Homo sapiens SYNE1 – Nesprin-1 (entries 1 to 249 of 748)

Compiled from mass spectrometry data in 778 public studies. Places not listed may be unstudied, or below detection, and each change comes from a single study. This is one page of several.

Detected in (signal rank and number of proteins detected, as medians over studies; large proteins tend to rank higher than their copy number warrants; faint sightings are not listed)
- myotubes | #15 of 2500 (1 study)
- fibroblasts (Homo sapiens with Murine respirovirus) | #67 of 7300 (1 study)
- prefrontal cortex | #83 of 8500 (1 study)
- mesangial cells | #85 of 6800 (1 study)
- MRC-5 cells (Homo sapiens with Simian adenovirus Y25 with Severe acute respiratory syndrome coronavirus 2) | #92 of 5900 (1 study)
- synovial membrane | #100 of 7000 (1 study)
- fibroblasts (Homo sapiens with Human betaherpesvirus 5) | #120 of 6900 (1 study)
- A2780 cells | #130 of 7600 (2 studies, 89 to 160)
- MNT-1 cells | #94 of 3600 (1 study)
- LOUCY cells | #110 of 3600 (1 study)
- iPSC-derived neural cells | #200 of 8300 (1 study)
- pleura | #180 of 5500 (1 study)
- HFFF-TERT fibroblasts (Homo sapiens with Human betaherpesvirus 5) | #200 of 7000 (2 studies, 78 to 330)
- perirhinal cortex | #170 of 4900 (1 study)
- dorsolateral prefrontal cortex | #130 of 2800 (1 study)
- ARPE-19 cells | #240 of 8300 (1 study)
- HFFF2 cells | #230 of 6700 (1 study)
- kidney tubular epithelial cells | #280 of 9200 (1 study)
- CA1 region of hippocampus | #210 of 5300 (1 study)
- osteoblasts | #250 of 7100 (1 study)
- lymph node | #140 of 2000 (1 study)
- iPSC-derived cortical neurons | #210 of 4600 (1 study)
- TIG-3 cells | #280 of 6700 (1 study)
- A549-ACE2 cells (Homo sapiens with Severe acute respiratory syndrome-related coronavirus) | #280 of 5700 (1 study)
- renal proximal tubular epithelial cells | #320 of 7500 (1 study)
- renal proximal tubular epithelial cells (Homo sapiens with BK polyomavirus) | #350 of 7500 (1 study)
- kidney organoids | #260 of 4200 (1 study)
- H4 cells | #320 of 5100 (1 study)
- thrombus | #220 of 2300 (1 study)
- peripheral blood mononuclear cells | #360 of 5900 (3 studies, 320 to 1100)
- frontal lobe | #260 of 3000 (1 study)
- foreskin fibroblasts | #350 of 4900 (2 studies, 130 to 560)
- hematopoietic stem cells | #300 of 3500 (1 study)
- small intestine epithelium | #150 of 890 (1 study)
- HFFF-TERT fibroblasts (Homo sapiens with human cytomegalovirus) | #390 of 5800 (1 study)
- imBMEP-A cells | #310 of 3500 (1 study)
- thyroid | #230 of 1900 (1 study)
- colon cancer cells | #420 of 6100 (1 study)
- teratoma | #320 of 3400 (1 study)
- 1BR3-hTERT cells | #500 of 7400 (1 study)
- entorhinal cortex | #410 of 4800 (1 study)
- vertebra bone marrow | #450 of 5400 (1 study)
- KM12C cells | #510 of 6800 (1 study)
- HFFF2 cells (Homo sapiens with Human betaherpesvirus 5) | #540 of 6800 (1 study)
- pelvis bone marrow | #480 of 5500 (1 study)
- PEO1 cells | #540 of 6300 (1 study)
- HFFF-TERT fibroblasts | #610 of 6900 (2 studies, 130 to 1100)
- skull bone marrow | #510 of 4300 (1 study)
- SW480 cells | #650 of 6900 (3 studies, 590 to 5300)
- neutrophils | #430 of 3000 (4 studies, 180 to 1500)
- testis | #600 of 5700 (1 study)
- blood neutrophils | #470 of 3500 (10 studies, middle half 180 to 880)
- KM12SM cells | #650 of 6700 (1 study)
- CD4+CCR6+ T cells | #570 of 5000 (1 study)
- meninges | #450 of 3100 (1 study)
- HFFF-TERT fibroblasts (Homo sapiens with Vaccinia virus) | #680 of 6900 (2 studies, 140 to 1200)
- pancreatic neuroendocrine neoplasm | #700 of 7000 (1 study)
- A549 cells (Homo sapiens with Human adenovirus C serotype 5) | #640 of 5600 (1 study)
- placenta | #340 of 1600 (1 study)
- VCaP cells | #720 of 6300 (2 studies, 470 to 970)
- A-498 cells | #790 of 7400 (1 study)
- valve interstitial cells | #800 of 7600 (1 study)
- premotor cortex | #570 of 3700 (1 study)
- neural progenitor cells | #660 of 4900 (2 studies, 280 to 1000)
- RCC4 cells | #760 of 6300 (1 study)
- osteosarcoma cells | #800 of 7100 (1 study)
- iPSC-derived astrocytes (Homo sapiens with JC polyomavirus) | #840 of 7600 (1 study)
- bone marrow mesenchymal stem cells | #720 of 5500 (2 studies, 360 to 1100)
- trophectoderm-like cells | #900 of 8600 (1 study)
- cancer-associated fibroblasts | #800 of 6700 (2 studies, 510 to 1100)
- NT2 cells | #760 of 6100 (2 studies, 570 to 960)
- midbrain organoids | #780 of 6300 (1 study)
- surgical drain fluid | #410 of 1700 (1 study)
- NCI-H929 cells | #920 of 8500 (1 study)
- SK-OV-3 cells | #620 of 3900 (2 studies, 85 to 1200)
- semen | #270 of 720 (1 study)
- stool | #200 of 370 (1 study)
- skull | #660 of 4200 (2 studies, 230 to 1100)
- synovial fibroblasts | #800 of 6000 (1 study)
- chronic lymphocytic leukemia cells | #650 of 3800 (3 studies, 290 to 960)
- coronary artery smooth muscle cells | #660 of 3800 (1 study)
- fibroblasts (Homo sapiens with human cytomegalovirus) | #890 of 6600 (1 study)
- kidney tubulointerstitium | #910 of 6800 (1 study)
- giant cell tumor of bone cells | #950 of 7000 (1 study)
- mesenchymal stem cells | #900 of 6300 (3 studies, 180 to 1600)
- AML blasts | #880 of 5800 (2 studies, 510 to 1200)
- low-density neutrophils | #660 of 3200 (1 study)
- cerebral cortex | #860 of 5500 (5 studies, 270 to 2700)
- Ewing sarcoma cells | #1000 of 7300 (1 study)
- SW620 cells | #980 of 6800 (3 studies, 670 to 5500)
- mature monocyte-derived dendritic cells | #740 of 3800 (1 study)
- honeycomb cyst airway | #720 of 3500 (1 study)
- D283 Med cells | #1200 of 9600 (1 study)
- cytotrophoblast progenitor cells | #650 of 2900 (1 study)
- pelvis | #900 of 5400 (1 study)
- astrocytes (Homo sapiens with Human immunodeficiency virus 1 with Severe acute respiratory syndrome coronavirus 2) | #920 of 5600 (1 study)
- HSC-6 cells | #710 of 3200 (1 study)
- OCI-Ly1 cells | #1100 of 7900 (1 study)
- peripheral blood leukemia cells | #950 of 5600 (3 studies, 820 to 1200)
- melanoma | #990 of 6100 (2 studies, 970 to 1000)
- iPSC-derived neuronal cells | #1100 of 7600 (1 study)
- appendix | #570 of 2000 (1 study)
- JJN-3 cells | #1200 of 8400 (1 study)
- heart left ventricle | #950 of 5500 (3 studies, 180 to 1100)
- hTERT RPE-1 cells | #1100 of 7100 (3 studies, 200 to 1400)
- CD3+ T cells | #720 of 3100 (1 study)
- meibomian gland carcinoma cells | #800 of 3800 (1 study)
- IMR-32 cells | #740 of 3200 (1 study)
- A549-ACE2 cells | #1000 of 6000 (2 studies, 230 to 1800)
- mature monocyte-derived dendritic cells (Homo sapiens with human herpesvirus 1) | #820 of 3800 (1 study)
- gastric tumor stroma | #530 of 1500 (1 study)
- CD34+ hematopoietic stem/progenitor cells | #1100 of 7000 (1 study)
- prostate tumor xenograft | #520 of 1500 (1 study)
- astrocytes (Homo sapiens with Severe acute respiratory syndrome coronavirus 2) | #1000 of 5600 (1 study)
- Hs 578T cells | #1000 of 5800 (1 study)
- AML cells | #1000 of 5400 (2 studies, 930 to 1100)
- memory T cells | #1000 of 5500 (1 study)
- monocyte-derived mature dendritic cells | #860 of 3900 (1 study)
- NB1 cells | #1300 of 8300 (2 studies, 1000 to 1500)
- umbilical cord blood | #640 of 2200 (1 study)
- skeletal muscle myotubes | #810 of 3400 (2 studies, 670 to 950)
- A549 cells (Homo sapiens with Influenza B virus) | #1000 of 5300 (1 study)
- HT-1080 cells | #1300 of 8200 (3 studies, 510 to 3900)
- white matter | #840 of 3600 (3 studies, 180 to 2300)
- pancreatic cancer cells | #880 of 4000 (1 study)
- fibroblasts | #1100 of 5700 (6 studies, 71 to 1600)
- hepatic stellate cells | #1100 of 6400 (1 study)
- vertebra | #1100 of 5700 (1 study)
- A549-ACE2 cells (Homo sapiens with Severe acute respiratory syndrome coronavirus 2) | #1100 of 6000 (2 studies, 270 to 1900)
- monocyte-derived mature dendritic cells (Homo sapiens with Human alphaherpesvirus 1) | #880 of 3900 (1 study)
- astrocytes | #990 of 4800 (2 studies, 840 to 1100)
- high-grade glioma | #970 of 4600 (1 study)
- cultured cancer cells | #1300 of 8300 (1 study)
- MDA-MB-231-LM2 cells | #1100 of 5600 (1 study)
- conventional CD4+ T cells | #790 of 3000 (1 study)
- liver sinusoidal endothelial cells | #1200 of 6800 (1 study)
- thymus | #800 of 3100 (1 study)
- nasal epithelium ALI culture | #960 of 4300 (1 study)
- MOLM-13 cells | #1300 of 7600 (2 studies, 150 to 2400)
- KM12 cells | #1200 of 6700 (1 study)
- T24 cells | #1200 of 6400 (2 studies, 980 to 1400)
- nasal epithelium ALI culture (Homo sapiens with Severe acute respiratory syndrome coronavirus 2) | #1000 of 4300 (1 study)
- colon organoids | #1100 of 4800 (2 studies, 370 to 1700)
- hippocampus | #990 of 4200 (3 studies, 190 to 1600)
- lentoid bodies | #1400 of 8700 (1 study)
- NT2-D1 cells | #1100 of 5000 (1 study)
- A549 cells (Homo sapiens with Simian adenovirus Y25 with Severe acute respiratory syndrome coronavirus 2) | #1200 of 6400 (1 study)
- regulatory T cells | #860 of 3100 (1 study)
- fibroblastic foci | #810 of 2700 (1 study)
- Caco-2 cells | #1300 of 6800 (3 studies, 880 to 3600)
- mature monocyte-derived dendritic cells (Homo sapiens with human herpesvirus 2) | #980 of 3800 (1 study)
- left ventricle myocardium | #820 of 2700 (1 study)
- naive T cells | #1200 of 5400 (1 study)
- SUM159PT cells | #1200 of 5600 (3 studies, 1200 to 2900)
- tonsil | #1100 of 5000 (1 study)
- BJ fibroblasts | #810 of 2500 (1 study)
- SK-HEP-1 cells | #980 of 3600 (1 study)
- U-87 MG cells | #1400 of 7400 (3 studies, 1300 to 5600)
- pancreatic tumor | #1500 of 8200 (2 studies, 810 to 2200)
- LM2 cells | #1400 of 7400 (1 study)
- peripheral blood AML blasts | #1200 of 5500 (1 study)
- SCC13 cells | #1100 of 4400 (1 study)
- visceral adipose tissue | #780 of 2300 (1 study)
- patient-derived glioblastoma cells | #1100 of 4100 (1 study)
- BT-474 cells | #1300 of 6100 (3 studies, 1100 to 2300)
- iPSC-derived retinal pigment epithelium | #1500 of 7600 (1 study)
- HFF-1 cells (Homo sapiens with Human betaherpesvirus 5) | #1200 of 5100 (1 study)
- U2OS cells | #1400 of 6400 (15 studies, middle half 1100 to 1700)
- glomerulus | #730 of 1800 (4 studies, 630 to 1100)
- induced regulatory T cells | #1000 of 3500 (1 study)
- HSMM-C3 cells | #1100 of 4100 (1 study)
- proximal tubular epithelial cells | #1400 of 6400 (1 study)
- kidney cortex | #1400 of 6200 (1 study)
- RD cells | #1500 of 7700 (2 studies, 1100 to 2000)
- bone marrow mesenchymal stromal cells | #1200 of 4800 (2 studies, 650 to 1800)
- dermal microvascular endothelial cells | #1400 of 6500 (1 study)
- HEK293 cells | #1500 of 7100 (21 studies, middle half 920 to 3800)
- frontal cortex | #1100 of 3700 (5 studies, 890 to 3600)
- Burkitt lymphoma tumor | #1200 of 4900 (1 study)
- aortic smooth muscle cells | #1300 of 5300 (1 study)
- head and neck squamous cell carcinoma tumor | #1700 of 9200 (1 study)
- tumor | #1400 of 6200 (1 study)
- iPSC-derived cardioids | #1200 of 4600 (1 study)
- trophectoderm stem cells | #980 of 3000 (1 study)
- OVCAR-3 cells | #1500 of 7300 (3 studies, 680 to 2300)
- right atrium | #1300 of 5200 (2 studies, 870 to 1800)
- SK-N-BE(2) cells (Homo sapiens with Human alphaherpesvirus 3) | #1400 of 5600 (1 study)
- MRC-5 cells | #1200 of 4700 (2 studies, 110 to 2400)
- carotid atherosclerotic plaque | #1200 of 4400 (1 study)
- colon goblet cells | #1500 of 6800 (1 study)
- kidney | #1000 of 3100 (4 studies, 320 to 1800)
- CD8+ T cells | #960 of 2600 (1 study)
- SCC-25 cells | #1100 of 3300 (1 study)
- prostate | #940 of 2500 (2 studies, 420 to 1500)
- HFF-1 cells | #1300 of 4700 (4 studies, 880 to 1600)
- dentate gyrus | #1300 of 4900 (1 study)
- right atrial appendage | #1200 of 3900 (1 study)
- myoblasts (Homo sapiens with Zika virus) | #1100 of 3300 (1 study)
- bone marrow plasma cells | #1500 of 5900 (1 study)
- temporal cortex | #1300 of 4800 (2 studies, 1100 to 1600)
- MOLT-4 cells | #1500 of 6100 (1 study)
- CD34+ bone marrow cells | #1200 of 4100 (1 study)
- hippocampal graft (Homo sapiens with Mus musculus) | #1700 of 7600 (1 study)
- myoblasts | #1100 of 3400 (1 study)
- cortical neurons | #900 of 2200 (1 study)
- liver | #1300 of 4900 (11 studies, middle half 1100 to 2000)
- sperm | #1200 of 4000 (3 studies, 950 to 1900)
- keratinocytes | #1300 of 4200 (5 studies, 210 to 2200)
- A549 cells | #1600 of 6300 (25 studies, middle half 1200 to 2000)
- iPSC-derived macrophages | #1400 of 5300 (3 studies, 1000 to 1800)
- HaCaT cells | #1500 of 6200 (4 studies, 160 to 3300)
- pancreas | #1300 of 4400 (4 studies, 500 to 3700)
- dermal lymphatic endothelial cells | #1300 of 4600 (1 study)
- skeletal muscle | #1300 of 4100 (2 studies, 360 to 2200)
- iPSC-derived neurons | #1700 of 6900 (5 studies, 1400 to 4000)
- anterior lens capsule | #1500 of 5500 (1 study)
- cortical organoids | #1400 of 4900 (3 studies, 920 to 2900)
- monocyte-derived mature dendritic cells (Homo sapiens with Human alphaherpesvirus 2) | #1200 of 3900 (1 study)
- umbilical vein endothelial cells | #1500 of 5600 (2 studies, 980 to 2000)
- small airway | #1000 of 2600 (1 study)
- MDA-MB-231 cells | #1400 of 4900 (13 studies, middle half 840 to 2200)
- cerebellum | #1200 of 3700 (5 studies, 120 to 2000)
- HepAD38 cells | #1300 of 4400 (1 study)
- mammary epithelial and breast cancer cell lines | #1300 of 4300 (1 study)
- RH36 cells | #1300 of 4300 (1 study)
- CD4+ T cells | #1800 of 7700 (3 studies, 860 to 2300)
- dermis | #1000 of 2500 (2 studies, 470 to 1600)
- cerebellar cortex | #790 of 1500 (1 study)
- air-liquid interface bronchial epithelial cultures (Homo sapiens with Rhinovirus C) | #900 of 1900 (1 study)
- BEAS-2B cells | #640 of 970 (1 study)
- skin fibroblasts | #1300 of 4100 (7 studies, 770 to 3900)
- OCI-AML3 cells | #1500 of 5100 (2 studies, 470 to 2500)
- SK-N-BE(2) cells | #1600 of 5600 (1 study)
- A375 cells | #1600 of 6000 (8 studies, middle half 490 to 3300)
- NCI-H292 cells | #950 of 2000 (1 study)
- Tig120 fibroblasts | #1200 of 3500 (1 study)
- glioblastoma cells | #1700 of 6800 (4 studies, 910 to 3200)
- ReN-derived astrocytes | #1000 of 2300 (1 study)
- skin-derived mast cells | #1400 of 4100 (1 study)
- WPMY-1 cells | #1200 of 3100 (1 study)
- A549 cells (Homo sapiens with Influenza A virus) | #1800 of 7100 (4 studies, 580 to 4300)
- breast tumor | #1300 of 3600 (2 studies, 110 to 2500)
- soleus muscle | #1500 of 4700 (2 studies, 640 to 2400)
- K562 cells | #1700 of 5700 (8 studies, middle half 1500 to 2800)
- OV231 cells | #1900 of 7200 (1 study)
- bone marrow stromal stem cells | #1300 of 3700 (1 study)
- PC-3 cells | #1800 of 6900 (5 studies, 740 to 3200)
- transplanted colon organoids | #1500 of 4700 (1 study)
- urothelial cells | #1900 of 7500 (1 study)